## Plasmodium falciparum PF3D7_1133900 – Uncharacterized protein

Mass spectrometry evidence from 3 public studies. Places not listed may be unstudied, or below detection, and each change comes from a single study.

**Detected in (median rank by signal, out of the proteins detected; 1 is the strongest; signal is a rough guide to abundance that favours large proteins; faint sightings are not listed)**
- asexual blood stage (Plasmodium falciparum with Homo sapiens)  rank 2100 of 5900 (1 study)
- gametocytes  rank 2000 of 4300 (1 study)
- cultured cells  rank 2200 of 3800 (2 studies, 1500 to 2800)